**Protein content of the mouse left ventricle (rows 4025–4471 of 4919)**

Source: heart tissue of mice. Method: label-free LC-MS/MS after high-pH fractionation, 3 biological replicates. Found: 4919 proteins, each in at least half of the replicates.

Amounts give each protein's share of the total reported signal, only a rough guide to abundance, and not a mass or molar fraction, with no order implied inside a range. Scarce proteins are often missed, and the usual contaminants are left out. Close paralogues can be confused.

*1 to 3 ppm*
Abca9 (ATP-binding cassette sub-family A member 9); Abcg2 (ATP-binding cassette, sub-family G (WHITE), member 2); Abr (Active breakpoint cluster region-related protein); Acbd5 (Acyl-CoA-binding domain-containing protein 5); Acin1 (Apoptotic chromatin condensation inducer in the nucleus); Adam17 (Disintegrin and metalloproteinase domain-containing protein 17); Adcy9 (Adenylate cyclase type 9); Adgrl2 (latrophilin 2); Aga (N(4)-(beta-N-acetylglucosaminyl)-L-asparaginase); Agtpbp1 (Cytosolic carboxypeptidase 1); Ahcyl2 (Putative adenosylhomocysteinase 3); Aida (Axin interactor, dorsalization-associated protein); Akr1c14 (aldo-keto reductase family 1, member C14); Aldh1a2 (Retinal dehydrogenase 2); Anapc1 (Anaphase-promoting complex subunit 1); Anapc7 (Anaphase-promoting complex subunit 7); Ankhd1 (ankyrin repeat and KH domain containing 1); Ankle2 (Ankyrin repeat and LEM domain-containing protein 2); Ankmy2 (Ankyrin repeat and MYND domain-containing protein 2); Ano6 (Anoctamin-6); Ap1g1 (adaptor protein complex AP-1, gamma 1 subunit); Ap3s2 (AP-3 complex subunit sigma-2); Apbb2 (Amyloid beta precursor protein binding family B member 2); App (Amyloid-beta precursor protein); Arhgap12 (Rho GTPase-activating protein 12); Arhgap29 (Rho GTPase-activating protein 29); Arhgef11 (Rho guanine nucleotide exchange factor (GEF) 11).
Arhgef17 (Rho guanine nucleotide exchange factor 17); Asb14 (ankyrin repeat and SOCS box-containing 14); Ash2l (Set1/Ash2 histone methyltransferase complex subunit ASH2); Atg9a (autophagy related 9A); Atp1b2 (Sodium/potassium-transporting ATPase subunit beta-2); Atp2a1 (Sarcoplasmic/endoplasmic reticulum calcium ATPase 1); Atp2c1 (Calcium-transporting ATPase type 2C member 1); Atp6v0d1 (V-type proton ATPase subunit d 1); AU022252 (Uncharacterized protein C1orf50 homolog); Aven (Cell death regulator Aven); Basp1 (Brain acid soluble protein 1); BC017158 (cDNA sequence BC017158); Bche (Cholinesterase); Bhmt (Betaine--homocysteine S-methyltransferase 1); Bid (BH3-interacting domain death agonist); Bms1 (BMS1 homolog, ribosome assembly protein (yeast)); Bri3bp (BRI3-binding protein); C2cd2l (Phospholipid transfer protein C2CD2L); Ca8 (Carbonic anhydrase-related protein); Casp3 (Caspase-3); Casp6 (Caspase-6); Casp7 (Caspase-7); Casz1 (castor zinc finger 1); Cbfb (Core-binding factor subunit beta); Cc2d1a (Coiled-coil and C2 domain-containing protein 1A); Ccdc171 (Coiled-coil domain-containing protein 171); Ccdc186 (Coiled-coil domain-containing protein 186).
Ccdc69 (Coiled-coil domain-containing protein 69); Ccdc9 (coiled-coil domain containing 9); Cd2bp2 (CD2 antigen cytoplasmic tail-binding protein 2); Cdc42bpa (CDC42 binding protein kinase alpha); Cdc73 (Parafibromin); Cdk6 (Cyclin-dependent kinase 6); Cdkn2c (Cyclin-dependent kinase 4 inhibitor C); Cemip2 (Cell surface hyaluronidase); Cers4 (Ceramide synthase 4); Ces2g (carboxylesterase 2G); Cetn2 (Centrin-2); Cfap36 (Cilia- and flagella-associated protein 36); Cfdp1 (Craniofacial development protein 1); Cherp (calcium homeostasis endoplasmic reticulum protein); Chrm2 (Muscarinic acetylcholine receptor M2); Ciao2b (Cytosolic iron-sulfur assembly component 2B); Cirbp (Cold-inducible RNA-binding protein); Clec3b (C-type lectin domain family 3, member b); Clip2 (CAP-Gly domain-containing linker protein 2); Cnot10 (CCR4-NOT transcription complex subunit 10); Cnot3 (CCR4-NOT transcription complex subunit 3); Cog1 (Conserved oligomeric Golgi complex subunit 1); Cog4 (Conserved oligomeric Golgi complex subunit 4); Cog7 (component of oligomeric golgi complex 7); Col1a2 (Collagen alpha-2(I) chain); Col3a1 (Collagen alpha-1(III) chain); Commd7 (COMM domain-containing protein 7).
Cox10 (Protoheme IX farnesyltransferase, mitochondrial); Cpe (Carboxypeptidase E); Cpsf7 (Cleavage and polyadenylation specificity factor subunit 7); Creg1 (Protein CREG1); Creld2 (Protein disulfide isomerase Creld2); Crybg3 (beta-gamma crystallin domain containing 3); Csf1r (Macrophage colony-stimulating factor 1 receptor); Cstf1 (Cleavage stimulation factor subunit 1); Ctnnbl1 (Beta-catenin-like protein 1); Cuedc2 (CUE domain-containing protein 2); Cyld (cylindromatosis (turban tumor syndrome)); D17h6s53e (Uncharacterized protein C6orf47 homolog); D8Ertd738e (Leydig cell tumor 10 kDa protein homolog); Ddx28 (Probable ATP-dependent RNA helicase DDX28); Dennd5a (DENN domain-containing protein 5A); Dera (Deoxyribose-phosphate aldolase); Dgke (Diacylglycerol kinase epsilon); Dlgap4 (Disks large-associated protein 4); Dnajc1 (DnaJ homolog subfamily C member 1); Dnajc25 (DnaJ homolog subfamily C member 25); Dnajc9 (DnaJ homolog subfamily C member 9); Dus3l (dihydrouridine synthase 3-like (S. cerevisiae)); Dynlt1 (Dynein light chain Tctex-type 1); Elp2 (Elongator complex protein 2); Emc10 (ER membrane protein complex subunit 10); Emc4 (ER membrane protein complex subunit 4); Emilin1 (EMILIN-1).
Eml4 (echinoderm microtubule associated protein like 4); Enpp3 (Ectonucleotide pyrophosphatase/phosphodiesterase family member 3); ENSMUSG00000045838 (RIKEN cDNA A430105I19 gene); Eogt (EGF domain-specific O-linked N-acetylglucosamine transferase); Ephb4 (Eph receptor B4); Epn3 (Epsin-3); Eps8 (Epidermal growth factor receptor kinase substrate 8); Erc2 (ERC protein 2); Erlec1 (Endoplasmic reticulum lectin 1); Exoc6 (exocyst complex component 6); Exoc6b (Exocyst complex component 6B); Exosc10 (Exosome complex component 10); Fam20b (Glycosaminoglycan xylosylkinase); Farp1 (FERM, ARHGEF and pleckstrin domain-containing protein 1); Fen1 (flap structure specific endonuclease 1); Fgfr1op2 (FGFR1 oncogene partner 2 homolog); Fmnl3 (Formin-like protein 3); Fmod (Fibromodulin); Fmr1 (fragile X mental retardation syndrome 1); Fndc3b (fibronectin type III domain containing 3B); Fryl (furry homolog-like (Drosophila)); Fsd1l (fibronectin type III and SPRY domain containing 1-like); Fyttd1 (UAP56-interacting factor); Gabarap (Gamma-aminobutyric acid receptor-associated protein); Gabarapl1 (Gamma-aminobutyric acid receptor-associated protein-like 1); Gabpa (GA-binding protein alpha chain); Galnt1 (Polypeptide N-acetylgalactosaminyltransferase 1).
Gapdhs (glyceraldehyde-3-phosphate dehydrogenase, spermatogenic); Gatd1 (Glutamine amidotransferase-like class 1 domain-containing protein 1); Gba1 (Lysosomal acid glucosylceramidase); Gcc1 (GRIP and coiled-coil domain-containing protein 1); Gde1 (Glycerophosphodiester phosphodiesterase 1); Get4 (Golgi to ER traffic protein 4 homolog); Gfod1 (Glucose-fructose oxidoreductase domain-containing protein 1); Gfpt1 (Glutamine--fructose-6-phosphate aminotransferase [isomerizing] 1); Gfpt2 (Glutamine--fructose-6-phosphate aminotransferase [isomerizing] 2); Ggact (Gamma-glutamylaminecyclotransferase); Ggt5 (Glutathione hydrolase 5 proenzyme); Gigyf2 (GRB10-interacting GYF protein 2); Gltp (Glycolipid transfer protein); Gnb4 (Guanine nucleotide-binding protein subunit beta-4); Gp1bb (glycoprotein Ib, beta polypeptide); Gramd4 (GRAM domain-containing protein 4); Grb10 (Growth factor receptor-bound protein 10); Grk6 (G protein-coupled receptor kinase 6); Grwd1 (Glutamate-rich WD repeat-containing protein 1); Gsdmd (Gasdermin-D); Gtf2a2 (Transcription initiation factor IIA subunit 2); Gtf2b (Transcription initiation factor IIB); Gtf3c1 (General transcription factor 3C polypeptide 1); Gtf3c3 (general transcription factor IIIC, polypeptide 3); Gtpbp8 (GTP-binding protein 8); Gucy1a2 (guanylate cyclase 1, soluble, alpha 2); Gulp1 (PTB domain-containing engulfment adapter protein 1).
H1fx (H1 histone family, member X); Habp2 (hyaluronic acid binding protein 2); Hacd1 (protein tyrosine phosphatase-like (proline instead of catalytic arginine), member a); Hdac10 (Polyamine deacetylase HDAC10); Hdac2 (histone deacetylase 2); Hdac4 (Histone deacetylase 4); Hdgfl3 (Hepatoma-derived growth factor-related protein 3); Heatr3 (HEAT repeat-containing protein 3); Hemk2 (Methyltransferase HEMK2); Hexa (Beta-hexosaminidase subunit alpha); Hip1r (Huntingtin-interacting protein 1-related protein); Homer3 (Homer protein homolog 3); Htra1 (Serine protease HTRA1); Htt (huntingtin); Hyal2 (Hyaluronidase-2); Hydin (Hydrocephalus-inducing protein); Idi1 (isopentenyl-diphosphate delta isomerase); Igf2bp2 (Insulin-like growth factor 2 mRNA-binding protein 2); Igfbp4 (Insulin-like growth factor-binding protein 4); Iglc2 (Ig lambda-2 chain C region); Ik (IK cytokine); Ikbkb (inhibitor of kappaB kinase beta); Ipo4 (Importin-4); Iqgap2 (Ras GTPase-activating-like protein IQGAP2); Iqsec1 (IQ motif and Sec7 domain 1); Isy1 (Pre-mRNA-splicing factor ISY1 homolog); Itfg2 (KICSTOR complex protein ITFG2).
Iws1 (Protein IWS1 homolog); Jam3 (Junctional adhesion molecule C); Josd2 (Josephin-2); Jpt2 (Jupiter microtubule associated homolog 2); Kcnj8 (potassium inwardly-rectifying channel, subfamily J, member 8); Kdm5a (lysine (K)-specific demethylase 5A); Khdrbs3 (KH domain-containing, RNA-binding, signal transduction-associated protein 3); Kif3a (Kinesin-like protein KIF3A); Kifc3 (Kinesin-like protein KIFC3); Larp4b (La-related protein 4B); Lemd3 (LEM domain containing 3); Lmod3 (Leiomodin-3); Lmtk2 (Serine/threonine-protein kinase LMTK2); Lrrc10 (Leucine-rich repeat-containing protein 10); Lsmem1 (Leucine-rich single-pass membrane protein 1); Lyplal1 (lysophospholipase-like 1); Lyrm2 (LYR motif-containing protein 2); Maea (E3 ubiquitin-protein transferase MAEA); Maged1 (Melanoma-associated antigen D1); Magt1 (Dolichyl-diphosphooligosaccharide--protein glycosyltransferase subunit MAGT1); Map1a (microtubule-associated protein 1 A); Mapk8 (Mitogen-activated protein kinase 8); Mark3 (MAP/microtubule affinity-regulating kinase 3); Mast4 (Microtubule-associated serine/threonine-protein kinase 4); Mcrip1 (Mapk-regulated corepressor-interacting protein 1); Med29 (Mediator of RNA polymerase II transcription subunit 29); Mettl15 (12S rRNA N(4)-cytidine methyltransferase METTL15).
Mettl17 (Ribosome assembly protein METTL17, mitochondrial); Mgrn1 (E3 ubiquitin-protein ligase MGRN1); Micu1 (Calcium uptake protein 1, mitochondrial); Miga2 (Mitoguardin 2); Mon2 (Protein MON2 homolog); Mospd2 (motile sperm domain containing 2); Mpp2 (MAGUK p55 subfamily member 2); Mprip (Myosin phosphatase Rho-interacting protein); Mrvi1 (MRV integration site 1); Mta1 (Metastasis-associated protein MTA1); Mtfr1 (Mitochondrial fission regulator 1); Mthfd1l (Monofunctional C1-tetrahydrofolate synthase, mitochondrial); Mthfd2l (Bifunctional methylenetetrahydrofolate dehydrogenase/cyclohydrolase 2, mitochondrial); Mthfsl (5, 10-methenyltetrahydrofolate synthetase-like); Mtmr3 (Phosphatidylinositol-3,5-bisphosphate 3-phosphatase MTMR3); Mtss1 (metastasis suppressor 1); Mvk (Mevalonate kinase); Mycbp2 (E3 ubiquitin-protein ligase MYCBP2); Myct1 (Myc target protein 1); Naa20 (N(alpha)-acetyltransferase 20, NatB catalytic subunit); Naa38 (N-alpha-acetyltransferase 38, NatC auxiliary subunit); Naga (Alpha-N-acetylgalactosaminidase); Narf (Nuclear prelamin A recognition factor); Ncoa5 (Nuclear receptor coactivator 5); Ncor2 (nuclear receptor co-repressor 2); Ncstn (Nicastrin); Necap1 (Adaptin ear-binding coat-associated protein 1).
Necap2 (Adaptin ear-binding coat-associated protein 2); Nipsnap3b (Protein NipSnap homolog 3B); Nmi (N-myc-interactor); Nop58 (Nucleolar protein 58); Nostrin (Nostrin); Nras (neuroblastoma ras oncogene); Nt5e (5'-nucleotidase); Nubp1 (Cytosolic Fe-S cluster assembly factor NUBP1); Nudt15 (Nucleotide triphosphate diphosphatase NUDT15); Oard1 (ADP-ribose glycohydrolase OARD1); Ociad2 (OCIA domain-containing protein 2); Ocrl (Inositol polyphosphate 5-phosphatase OCRL); Osgepl1 (tRNA N6-adenosine threonylcarbamoyltransferase, mitochondrial); Otulin (Ubiquitin thioesterase otulin); P33monox (Putative monooxygenase p33MONOX); Pabpn1 (Polyadenylate-binding protein 2); Paqr9 (Membrane progesterone receptor epsilon); Parn (poly(A)-specific ribonuclease (deadenylation nuclease)); Parp14 (Protein mono-ADP-ribosyltransferase PARP14); Parp9 (Protein mono-ADP-ribosyltransferase PARP9); Pcbp4 (poly(rC) binding protein 4); Pctp (phosphatidylcholine transfer protein); Pdss2 (All trans-polyprenyl-diphosphate synthase PDSS2); Pdzd8 (PDZ domain-containing protein 8); Peak1 (Inactive tyrosine-protein kinase PEAK1); Pex1 (Peroxisomal ATPase PEX1); Pex6 (Peroxisomal ATPase PEX6).
Pgm2l1 (Glucose 1,6-bisphosphate synthase); Phactr2 (phosphatase and actin regulator 2); Pi4k2a (Phosphatidylinositol 4-kinase type 2-alpha); Pigk (phosphatidylinositol glycan anchor biosynthesis, class K); Pik3r4 (Phosphoinositide 3-kinase regulatory subunit 4); Pin4 (Peptidyl-prolyl cis-trans isomerase NIMA-interacting 4); Pja2 (E3 ubiquitin-protein ligase Praja-2); Plcd3 (1-phosphatidylinositol 4,5-bisphosphate phosphodiesterase delta-3); Plekha2 (Pleckstrin homology domain-containing family A member 2); Plgrkt (Plasminogen receptor (KT)); Pltp (Phospholipid transfer protein); Plxdc2 (Plexin domain-containing protein 2); Pnkd (Probable thioesterase PNKD); Pnpla2 (Patatin-like phospholipase domain-containing protein 2); Polr2c (DNA-directed RNA polymerase II subunit RPB3); Ppih (Peptidyl-prolyl cis-trans isomerase H); Ppm1j (Protein phosphatase 1J); Ppm1l (Protein phosphatase 1L); Ppp1r18 (Phostensin); Ppp2r1b (protein phosphatase 2, regulatory subunit A, beta); Ppp2r2d (Serine/threonine-protein phosphatase 2A 55 kDa regulatory subunit B delta isoform); Ppp3cc (Serine/threonine-protein phosphatase 2B catalytic subunit gamma isoform); Prcc (papillary renal cell carcinoma (translocation-associated)); Prelid2 (PRELI domain containing 2); Prkce (Protein kinase C epsilon type); Prmt3 (Protein arginine N-methyltransferase 3); Prnp (Major prion protein).
Prph (peripherin); Psat1 (Phosphoserine aminotransferase); Psmg3 (Proteasome assembly chaperone 3); Ptcd1 (Pentatricopeptide repeat-containing protein 1, mitochondrial); Ptdss1 (Phosphatidylserine synthase 1); Ptgr1 (Prostaglandin reductase 1); Ptpra (Receptor-type tyrosine-protein phosphatase alpha); Qtrt1 (Queuine tRNA-ribosyltransferase catalytic subunit 1); Rab23 (RAB23, member RAS oncogene family); Rab24 (Ras-related protein Rab-24); Rab28 (Ras-related protein Rab-28); Rab31 (Ras-related protein Rab-31); Rabggtb (Geranylgeranyl transferase type-2 subunit beta); Rad21 (Double-strand-break repair protein rad21 homolog); Ranbp10 (RAN binding protein 10); Rangrf (Ran guanine nucleotide release factor); Rapgef1 (Rap guanine nucleotide exchange factor (GEF) 1); Rapgef2 (Rap guanine nucleotide exchange factor (GEF) 2); Raver1 (Ribonucleoprotein PTB-binding 1); Rbks (Ribokinase); Rbm10 (RNA-binding protein 10); Rbm17 (Splicing factor 45); Rbms1 (RNA-binding motif, single-stranded-interacting protein 1); Rbmx (RNA-binding motif protein, X chromosome); Rbp7 (Retinoid-binding protein 7); Rbpms2 (RNA-binding protein with multiple splicing 2); Rcc1l (RCC1-like G exchanging factor-like protein).
Rdh11 (Retinol dehydrogenase 11); Retreg3 (Reticulophagy regulator 3); Rhag (Ammonium transporter Rh type A); Ric8a (Chaperone Ric-8A); Ripk1 (Receptor-interacting serine/threonine-protein kinase 1); Rmdn2 (Regulator of microtubule dynamics protein 2); Rnf207 (RING finger protein 207); Rnf40 (ring finger protein 40); Rps6ka4 (ribosomal protein S6 kinase, polypeptide 4); Rps6ka5 (Ribosomal protein S6 kinase alpha-5); Saraf (transmembrane protein 66); Sbk2 (Serine/threonine-protein kinase SBK2); Schip1 (Schwannomin-interacting protein 1); Sdhd (Succinate dehydrogenase [ubiquinone] cytochrome b small subunit, mitochondrial); Sec11a (Signal peptidase complex catalytic subunit SEC11A); Septin6 (Septin-6); Sestd1 (SEC14 domain and spectrin repeat-containing protein 1); Sf3b6 (Splicing factor 3B subunit 6); Shc1 (SHC-transforming protein 1); Sil1 (Nucleotide exchange factor SIL1); Sin3a (Paired amphipathic helix protein Sin3a); Slc25a40 (Mitochondrial glutathione transporter SLC25A40); Slc44a1 (Choline transporter-like protein 1); Slc9a1 (Sodium/hydrogen exchanger 1); Smad4 (Mothers against decapentaplegic homolog 4); Smco1 (Single-pass membrane and coiled-coil domain-containing protein 1); Snrpb2 (U2 small nuclear ribonucleoprotein B'').
Snw1 (SNW domain containing 1); Snx15 (Sorting nexin-15); Snx17 (Sorting nexin-17); Son (Protein SON); Sp100 (nuclear antigen Sp100); Spcs3 (Signal peptidase complex subunit 3); Spp2 (Secreted phosphoprotein 24); Sptlc1 (Serine palmitoyltransferase 1); Ssr4 (Translocon-associated protein subunit delta); Stam2 (Signal transducing adapter molecule 2); Stard7 (StAR-related lipid transfer protein 7, mitochondrial); Stk3 (Serine/threonine-protein kinase 3); Stradb (STE20-related kinase adapter protein beta); Stt3a (Dolichyl-diphosphooligosaccharide--protein glycosyltransferase subunit STT3A); Stx2 (syntaxin 2); Sulf2 (Extracellular sulfatase Sulf-2); Supt16 (suppressor of Ty 16); Swi5 (SWI5 recombination repair homolog (yeast)); Syn1 (Synapsin-1); Synm (Synemin); Synrg (Synergin gamma); Tab1 (TGF-beta-activated kinase 1 and MAP3K7-binding protein 1); Taf15 (TAF15 RNA polymerase II, TATA box binding protein (TBP)-associated factor); Tarbp2 (RISC-loading complex subunit TARBP2); Taz (tafazzin); Tbc1d24 (TBC1 domain family member 24); Tbk1 (Serine/threonine-protein kinase TBK1).
Tbl1x (F-box-like/WD repeat-containing protein TBL1X); Tcn2 (Transcobalamin-2); Tdrkh (Tudor and KH domain-containing protein); Tes (testis derived transcript); Tex264 (Testis-expressed protein 264 homolog); Tfb1m (Dimethyladenosine transferase 1, mitochondrial); Tgfb1 (Transforming growth factor beta-1 proprotein); Tgoln1 (Trans-Golgi network integral membrane protein 1); Tgtp1 (T cell specific GTPase 1); Thoc3 (THO complex subunit 3); Thoc5 (THO complex 5); Thoc7 (THO complex subunit 7 homolog); Timp3 (Metalloproteinase inhibitor 3); Tle5 (TLE family member 5); Tmcc1 (Transmembrane and coiled-coil domains protein 1); Tmem205 (transmembrane protein 205); Tmem43 (Transmembrane protein 43); Tmf1 (TATA element modulatory factor); Tmsb15l (thymosin beta 15b like); Tmub1 (Transmembrane and ubiquitin-like domain-containing protein 1); Tnik (TRAF2 and NCK interacting kinase); Tnpo3 (Transportin-3); Tp53bp1 (TP53-binding protein 1); Trak2 (trafficking protein, kinesin binding 2); Trp53i11 (Tumor protein p53-inducible protein 11); Trub2 (Pseudouridylate synthase TRUB2, mitochondrial); Tsc1 (Hamartin).
Tspan7 (Tetraspanin-7); Tsr2 (TSR2 20S rRNA accumulation); Ttc9c (Tetratricopeptide repeat protein 9C); Ttl (Tubulin--tyrosine ligase); Tubg1/Tubg2 (Tubulin gamma-1 chain); Txndc15 (Thioredoxin domain-containing protein 15); Ubash3b (Ubiquitin-associated and SH3 domain-containing protein B); Ube2g2 (Ubiquitin-conjugating enzyme E2 G2); Ube4a (Ubiquitin conjugation factor E4 A); Ube4b (Ubiquitin conjugation factor E4 B); Ublcp1 (Ubiquitin-like domain-containing CTD phosphatase 1); Ubr7 (Putative E3 ubiquitin-protein ligase UBR7); Ulk3 (Serine/threonine-protein kinase ULK3); Unc45a (unc-45 homolog A (C. elegans)); Upf2 (Regulator of nonsense transcripts 2); Urm1 (Ubiquitin-related modifier 1); Usp2 (Ubiquitin carboxyl-terminal hydrolase 2); Usp8 (ubiquitin specific peptidase 8); Vezf1 (vascular endothelial zinc finger 1); Vezt (Vezatin); Vipas39 (Spermatogenesis-defective protein 39 homolog); Vma22 (Vacuolar ATPase assembly protein VMA22); Vps18 (Vacuolar protein sorting-associated protein 18 homolog); Washc1 (WASH complex subunit 1); Wdr18 (WD repeat-containing protein 18); Wdr45b (WD repeat domain phosphoinositide-interacting protein 3); Wdr47 (WD repeat-containing protein 47).
Wdtc1 (WD and tetratricopeptide repeats protein 1); Wipf1 (WAS/WASL-interacting protein family member 1); Wwc2 (Protein WWC2); Xpo5 (Exportin-5); Ybx2 (Y box protein 2); Yrdc (Threonylcarbamoyl-AMP synthase); Zbtb20 (Zinc finger and BTB domain-containing protein 20); Zc2hc1a (Zinc finger C2HC domain-containing protein 1A); Zdhhc5 (Palmitoyltransferase ZDHHC5); Zfand2b (AN1-type zinc finger protein 2B); Zfand6 (AN1-type zinc finger protein 6); Zfyve19 (Abscission/NoCut checkpoint regulator); Znf330 (Zinc finger protein 330); Znf598 (E3 ubiquitin-protein ligase ZNF598); Zng1 (Zinc-regulated GTPase metalloprotein activator 1).